== BT_3688, Putative acetyltransferase, Bacteroides thetaiotaomicron ==

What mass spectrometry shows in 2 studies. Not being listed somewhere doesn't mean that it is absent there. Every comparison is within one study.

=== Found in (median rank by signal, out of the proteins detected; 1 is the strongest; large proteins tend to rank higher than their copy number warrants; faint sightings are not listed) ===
  cultured cells  no. 1200 of 2200 (1 study)

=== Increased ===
  Bacteroides thetaiotaomicron VPI-5482 cultures in minimal medium | egg-white protein vs glucose as sole carbon source | 3.2x (n=3)
  Bacteroides thetaiotaomicron VPI-5482 cultures in minimal medium | soy protein vs glucose as sole carbon source | 2.4x (n=3)
  Bacteroides thetaiotaomicron VPI-5482 cultures in minimal medium | egg-white protein vs yeast protein as sole carbon source | 2.9x (n=4)
  whole cells of Bacteroides thetaiotaomicron VPI-5482 | BT1221 (G6PDH) deletion vs wild type | 2.3x (n=6)
  whole cells of Bacteroides thetaiotaomicron VPI-5482 | rokA (glucokinase) deletion vs wild type | 1.8x (n=5)

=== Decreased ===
  whole cells of Bacteroides thetaiotaomicron VPI-5482 | ppGpp0 in rokA deletion vs rokA deletion alone | 1.6x (n=5)